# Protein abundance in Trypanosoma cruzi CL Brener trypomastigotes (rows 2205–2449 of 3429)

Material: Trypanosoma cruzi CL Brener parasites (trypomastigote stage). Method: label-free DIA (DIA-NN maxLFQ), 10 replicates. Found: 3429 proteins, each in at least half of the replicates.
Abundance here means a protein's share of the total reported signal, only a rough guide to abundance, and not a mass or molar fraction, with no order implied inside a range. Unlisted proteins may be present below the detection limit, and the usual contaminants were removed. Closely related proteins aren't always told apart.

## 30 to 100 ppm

| symbol | description |
| --- | --- |
| Arp3 | Actin-related protein 3 |
| Tc00.1047053409117.10 | Dynein light chain |
| Tc00.1047053430605.40 | Sulfhydryl oxidase |
| Tc00.1047053441401.10 | Probable imidazolonepropionase |
| Tc00.1047053458015.10 | VHS domain-containing protein |
| Tc00.1047053472777.20 | ER membrane protein complex subunit 7 beta-sandwich domain-containing protein |
| Tc00.1047053503399.20 | Hydrolase, alpha/beta fold family, putative |
| Tc00.1047053503465.30 | Iron-sulfur assembly protein 2 |
| Tc00.1047053503525.30 | Saposin B-type domain-containing protein |
| Tc00.1047053503571.10 | Flagellum-adhesion glycoprotein, putative |
| Tc00.1047053503579.20 | Leucine-rich repeat protein (LRRP) |
| Tc00.1047053503603.20 | Uncharacterized protein |
| Tc00.1047053503643.20 | Cyclic nucleotide-binding domain-containing protein |
| Tc00.1047053503653.60 | Cytochrome b-domain protein, putative |
| Tc00.1047053503655.20 | Dispersed gene family protein 1 (DGF-1), putative |
| Tc00.1047053503687.20 | Glyceraldehyde-3-phosphate dehydrogenase, putative |
| Tc00.1047053503689.10 | Small GTP-binding protein Rab7, putative |
| Tc00.1047053503719.39 | Uncharacterized protein |
| Tc00.1047053503789.70 | Uncharacterized protein |
| Tc00.1047053503835.30 | Alpha N-terminal protein methyltransferase 1 |
| Tc00.1047053503893.100 | Stress-response A/B barrel domain-containing protein |
| Tc00.1047053503925.70 | Uncharacterized protein |
| Tc00.1047053503975.100 | Present in the outer mitochondrial membrane proteome 22 |
| Tc00.1047053503975.50 | Uncharacterized protein |
| Tc00.1047053503987.20 | Calpain-like cysteine peptidase, putative |
| Tc00.1047053504019.3 | Uncharacterized protein |
| Tc00.1047053504029.70 | Uncharacterized protein |
| Tc00.1047053504075.10 | RNA uridylyltransferase |
| Tc00.1047053504087.20 | Uncharacterized protein |
| Tc00.1047053504105.120 | Epsin |
| Tc00.1047053504109.110 | Cleavage and polyadenylation specificity factor subunit 2 |
| Tc00.1047053504147.340 | Immunodominant antigen |
| Tc00.1047053504147.80 | Mitochondrial intermediate peptidase, putative |
| Tc00.1047053504147.90 | Uncharacterized protein |
| Tc00.1047053504253.10 | Uncharacterized protein |
| Tc00.1047053504427.130 | 5'-3' exonuclease XRNC, putative |
| Tc00.1047053504427.50 | Association with the SNF1 complex (ASC) domain-containing protein |
| Tc00.1047053504431.118 | Uncharacterized protein |
| Tc00.1047053504449.30 | Cyclic nucleotide-binding domain-containing protein |
| Tc00.1047053504643.30 | Ubiquitin-conjugating enzyme E2 H |
| Tc00.1047053504881.20 | Peroxisomal membrane protein PEX16 |
| Tc00.1047053504881.30 | Uncharacterized protein |
| Tc00.1047053504883.40 | Uncharacterized protein |
| Tc00.1047053505037.50 | Small GTP-binding protein RAB6, putative |
| Tc00.1047053505647.40 | Endoribonuclease L-PSP (Pb5), putative |
| Tc00.1047053505843.30 | DNA repair protein Rad9 |
| Tc00.1047053505939.80 | Uncharacterized protein |
| Tc00.1047053506009.100 | ADP-ribosylation factor-like protein, putative |
| Tc00.1047053506009.50 | Uncharacterized protein |
| Tc00.1047053506123.20 | Uncharacterized protein |
| Tc00.1047053506203.50 | DnaJ chaperone protein, putative |
| Tc00.1047053506211.20 | EF-hand domain-containing protein |
| Tc00.1047053506221.80 | NAD+ synthase, putative |
| Tc00.1047053506223.40 | PSP1 C-terminal domain-containing protein |
| Tc00.1047053506227.180 | Small Rab GTP binding protein, putative |
| Tc00.1047053506239.20 | Peptidase M24 domain-containing protein |
| Tc00.1047053506247.100 | Thymocyte nuclear protein 1 |
| Tc00.1047053506247.270 | Replication factor C, subunit 5, putative |
| Tc00.1047053506305.20 | Magnesium-dependent phosphatase-1 |
| Tc00.1047053506331.90 | Trans-sialidase, putative |
| Tc00.1047053506503.140 | Extracellular receptor, putative |
| Tc00.1047053506503.56 | Uncharacterized protein |
| Tc00.1047053506529.640 | Uncharacterized protein |
| Tc00.1047053506557.20 | Endonuclease/exonuclease/phosphatase domain-containing protein |
| Tc00.1047053506559.290 | Uncharacterized protein |
| Tc00.1047053506559.360 | Uncharacterized protein |
| Tc00.1047053506563.220 | Calpain-like cysteine peptidase, putative |
| Tc00.1047053506565.12 | RNA-binding protein, putative |
| Tc00.1047053506573.60 | WW domain-containing protein |
| Tc00.1047053506621.60 | Acyl-CoA binding protein, putative |
| Tc00.1047053506637.20 | Uncharacterized protein |
| Tc00.1047053506657.70 | RNA uridylyltransferase |
| Tc00.1047053506679.130 | Uncharacterized protein |
| Tc00.1047053506679.180 | 3-transmembrane protein A13 |
| Tc00.1047053506679.200 | Flagellar associated protein |
| Tc00.1047053506727.100 | 3-hydroxyisobutyryl-CoA hydrolase |
| Tc00.1047053506733.30 | Uncharacterized protein |
| Tc00.1047053506753.110 | Cytochrome b5-like, putative |
| Tc00.1047053506755.250 | Mitochondrial import inner membrane translocase subunit TIM22 |
| Tc00.1047053506757.10 | Phospholipid:diacylglycerol acyltransferase, putative |
| Tc00.1047053506793.70 | Conserved oligomeric Golgi complex subunit 4 |
| Tc00.1047053506811.20 | Uncharacterized protein |
| Tc00.1047053506825.100 | Uncharacterized protein |
| Tc00.1047053506835.140 | Tetratricopeptide repeat domain 5 |
| Tc00.1047053506859.170 | Uncharacterized protein |
| Tc00.1047053506865.40 | Translation initiation factor eIF2B subunit beta |
| Tc00.1047053506865.60 | Uncharacterized protein |
| Tc00.1047053506883.30 | GTP-binding protein, putative |
| Tc00.1047053506933.80 | DNA-directed RNA polymerases I, II, and III subunit RPABC3 |
| Tc00.1047053506959.20 | Thioredoxin domain-containing protein |
| Tc00.1047053506963.90 | Calmodulin, putative |
| Tc00.1047053506989.50 | HIT domain-containing protein |
| Tc00.1047053507049.179 | Uncharacterized protein |
| Tc00.1047053507053.40 | Uncharacterized protein |
| Tc00.1047053507093.250 | RNA-binding protein, putative |
| Tc00.1047053507099.140 | Transmembrane 9 superfamily member |
| Tc00.1047053507603.80 | Mitochondrial RNA binding complex 1 subunit |
| Tc00.1047053507623.50 | Oxidoreductase, putative |
| Tc00.1047053507625.150 | Uncharacterized protein |
| Tc00.1047053507641.230 | Uncharacterized protein |
| Tc00.1047053507669.220 | J domain-containing protein |
| Tc00.1047053507681.100 | ATP-binding cassette protein, putative |
| Tc00.1047053507681.180 | RNA uridylyltransferase |
| Tc00.1047053507795.10 | Membrane associated protein, putative |
| Tc00.1047053507801.60 | Pre-mRNA-processing factor 19 |
| Tc00.1047053507837.40 | CHORD domain-containing protein |
| Tc00.1047053507889.10 | Transaldolase |
| Tc00.1047053507993.160 | Amine oxidase domain-containing protein |
| Tc00.1047053507993.40 | NTF2 domain-containing protein |
| Tc00.1047053508003.10 | Retrotransposon hot spot (RHS) protein, putative |
| Tc00.1047053508027.120 | Zeta toxin domain-containing protein |
| Tc00.1047053508067.10 | Uncharacterized protein |
| Tc00.1047053508095.20 | Methyltransferase, putative |
| Tc00.1047053508129.9 | Adenosine monophosphate deaminase, putative |
| Tc00.1047053508137.20 | CHCH domain-containing protein |
| Tc00.1047053508153.150 | Uncharacterized protein |
| Tc00.1047053508153.390 | Uncharacterized protein |
| Tc00.1047053508169.50 | SET domain-containing protein |
| Tc00.1047053508173.129 | Cysteine dioxygenase |
| Tc00.1047053508173.40 | Mercaptopyruvate sulfurtransferase, putative |
| Tc00.1047053508173.47 | Autophagy-related protein |
| Tc00.1047053508173.84 | Uncharacterized protein |
| Tc00.1047053508197.30 | Uncharacterized protein |
| Tc00.1047053508209.130 | Cilia- and flagella-associated protein 61 N-terminal domain-containing protein |
| Tc00.1047053508273.70 | Ubiquitin-like domain-containing protein |
| Tc00.1047053508275.9 | Dynein heavy chain, putative |
| Tc00.1047053508323.84 | peptidylprolyl isomerase |
| Tc00.1047053508351.40 | Cytochrome c oxidase assembly factor, putative |
| Tc00.1047053508397.50 | Uncharacterized protein |
| Tc00.1047053508461.30 | Ubiquinone biosynthesis O-methyltransferase, mitochondrial |
| Tc00.1047053508461.320 | PRP8 protein homologue, putative |
| Tc00.1047053508501.270 | BSD domain-containing protein |
| Tc00.1047053508501.280 | Uncharacterized protein |
| Tc00.1047053508543.129 | Nucleoplasmin-like domain-containing protein |
| Tc00.1047053508613.30 | Peroxisomal membrane protein 4, putative |
| Tc00.1047053508637.120 | Uncharacterized protein |
| Tc00.1047053508643.20 | Transmembrane protein |
| Tc00.1047053508647.270 | Malic enzyme |
| Tc00.1047053508693.10 | Cleavage and polyadenylation specificity factor, putative |
| Tc00.1047053508777.180 | Prefoldin subunit 2, putative |
| Tc00.1047053508809.40 | Uncharacterized protein |
| Tc00.1047053508815.170 | Protein kinase, putative |
| Tc00.1047053508815.80 | EF-hand domain-containing protein |
| Tc00.1047053508827.100 | Splicing factor 3B subunit 1, putative |
| Tc00.1047053508831.10 | Uncharacterized protein |
| Tc00.1047053508857.160 | Threonine synthase, putative |
| Tc00.1047053508863.10 | Uncharacterized protein |
| Tc00.1047053508891.30 | Uncharacterized protein |
| Tc00.1047053508899.40 | RING-type domain-containing protein |
| Tc00.1047053508951.40 | glutaryl-CoA dehydrogenase (ETF) |
| Tc00.1047053508989.30 | RNA-binding protein, putative |
| Tc00.1047053509017.30 | Vacuolar ATP synthase subunit D, putative |
| Tc00.1047053509023.10 | EF-hand domain-containing protein |
| Tc00.1047053509023.90 | Cilia-and flagella-associated protein 96 |
| Tc00.1047053509039.20 | Bystin, putative |
| Tc00.1047053509047.110 | Rac serine-threonine kinase, putative |
| Tc00.1047053509059.20 | RING-type domain-containing protein |
| Tc00.1047053509067.30 | Mitochondrial RNA binding protein |
| Tc00.1047053509073.30 | Ubiquitin hydrolase, putative |
| Tc00.1047053509099.30 | Paraflagellar rod protein, putative |
| Tc00.1047053509151.70 | Uncharacterized protein |
| Tc00.1047053509171.90 | Splicing factor 3A, putative |
| Tc00.1047053509213.130 | Autophagocytosis associated protein, putative |
| Tc00.1047053509213.160 | non-specific serine/threonine protein kinase |
| Tc00.1047053509237.10 | Mevalonate kinase |
| Tc00.1047053509499.10 | Peptidyl-prolyl cis-trans isomerase |
| Tc00.1047053509551.140 | SET domain-containing protein |
| Tc00.1047053509581.5 | Retrotransposon hot spot (RHS) protein, putative |
| Tc00.1047053509647.13 | Uncharacterized protein |
| Tc00.1047053509647.140 | Geranylgeranyl transferase type-2 subunit alpha |
| Tc00.1047053509683.20 | Trichohyalin-plectin-homology domain-containing protein |
| Tc00.1047053509683.50 | Calmodulin, putative |
| Tc00.1047053509721.30 | Uncharacterized protein |
| Tc00.1047053509729.10 | Uncharacterized protein |
| Tc00.1047053509733.180 | Adenylate kinase, putative |
| Tc00.1047053509745.40 | Uncharacterized protein |
| Tc00.1047053509747.50 | Uncharacterized protein |
| Tc00.1047053509793.20 | Kinetoplast DNA-associated protein |
| Tc00.1047053509795.40 | Mechanosensitive ion channel MscS domain-containing protein |
| Tc00.1047053509937.100 | Ubiquitin-ribosomal protein eL40 fusion protein |
| Tc00.1047053509967.170 | Dynein arm light chain, putative |
| Tc00.1047053509999.40 | Sec16 Sec23-binding domain-containing protein |
| Tc00.1047053510099.110 | Uncharacterized protein |
| Tc00.1047053510101.130 | inositol-polyphosphate 5-phosphatase |
| Tc00.1047053510101.270 | START domain-containing protein |
| Tc00.1047053510121.90 | CHAT domain-containing protein |
| Tc00.1047053510187.120 | Transmembrane protein |
| Tc00.1047053510187.240 | SAM-dependent MTase RsmB/NOP-type domain-containing protein |
| Tc00.1047053510241.110 | Pescadillo homolog |
| Tc00.1047053510303.70 | ODAD1 central coiled coil region domain-containing protein |
| Tc00.1047053510381.40 | ERGIC and golgi family 3 |
| Tc00.1047053510525.120 | AAA+ ATPase domain-containing protein |
| Tc00.1047053510531.40 | Trichohyalin |
| Tc00.1047053510533.170 | MORN repeat-containing protein 5 |
| Tc00.1047053510535.10 | Uncharacterized protein |
| Tc00.1047053510609.34 | Uncharacterized protein |
| Tc00.1047053510609.80 | Uncharacterized protein |
| Tc00.1047053510649.24 | Membrane associated protein, putative |
| Tc00.1047053510665.30 | Replication factor A protein 3 |
| Tc00.1047053510689.20 | Dihydropteridine reductase |
| Tc00.1047053510691.30 | Cyclic nucleotide-binding domain-containing protein |
| Tc00.1047053510719.280 | Uncharacterized protein |
| Tc00.1047053510741.124 | Dynein light chain |
| Tc00.1047053510801.10 | Calpain-like cysteine peptidase, putative |
| Tc00.1047053510821.40 | Uncharacterized protein |
| Tc00.1047053510895.9 | Mannosyl-oligosaccharide glucosidase |
| Tc00.1047053510901.210 | Uncharacterized protein |
| Tc00.1047053510977.9 | Present in the outer mitochondrial membrane proteome 22 |
| Tc00.1047053511021.70 | ABC transporter, putative |
| Tc00.1047053511051.59 | Thiamin pyrophosphokinase thiamin-binding domain-containing protein |
| Tc00.1047053511065.36 | PCIF1 WW domain-containing protein |
| Tc00.1047053511109.130 | Heterogeneous nuclear ribonucleoprotein H/F, putative |
| Tc00.1047053511127.380 | Uncharacterized protein |
| Tc00.1047053511163.40 | PSP1 C-terminal domain-containing protein |
| Tc00.1047053511211.49 | MsrB domain-containing protein |
| Tc00.1047053511249.10 | ADP/ATP translocase |
| Tc00.1047053511249.40 | Uncharacterized protein |
| Tc00.1047053511267.30 | ethanolamine-phosphate cytidylyltransferase |
| Tc00.1047053511277.270 | C-CAP/cofactor C-like domain-containing protein |
| Tc00.1047053511277.420 | Uncharacterized protein |
| Tc00.1047053511277.450 | GPI-anchor transamidase subunit 8, putative |
| Tc00.1047053511285.50 | Protein SEY1 homolog |
| Tc00.1047053511491.140 | Uncharacterized protein |
| Tc00.1047053511527.70 | Myosin heavy chain, putative |
| Tc00.1047053511575.130 | Folate/pteridine transporter, putative |
| Tc00.1047053511577.50 | Endo-beta-N-acetylglucosaminidase, putative |
| Tc00.1047053511589.260 | Glycyl-tRNA synthetase, putative |
| Tc00.1047053511589.40 | EF-hand domain-containing protein |
| Tc00.1047053511621.100 | MSP domain-containing protein |
| Tc00.1047053511621.150 | Uncharacterized protein |
| Tc00.1047053511627.100 | RNA polymerase II-associated protein 3 |
| Tc00.1047053511691.39 | Saccharopine dehydrogenase NADP binding domain-containing protein |
| Tc00.1047053511731.40 | Uncharacterized protein |
| Tc00.1047053511735.30 | Uncharacterized protein |
| Tc00.1047053511751.120 | Aldehyde dehydrogenase |
| Tc00.1047053511751.130 | Small GTP-binding protein Rab28, putative |
| Tc00.1047053511817.70 | Uncharacterized protein |
| Tc00.1047053511821.100 | Uncharacterized protein |
| Tc00.1047053511821.110 | Translation initiation factor IF-2, chloroplastic |
| Tc00.1047053511867.140 | Acyl carrier protein |
| Tc00.1047053511899.30 | Uncharacterized protein |
| Tc00.1047053511903.180 | Uncharacterized protein |
| Tc00.1047053511907.270 | Ubiquitin-conjugating enzyme E2, putative |
| Tc00.1047053511907.50 | Lysophospholipase, putative |
| Tc00.1047053511911.102 | Uncharacterized protein |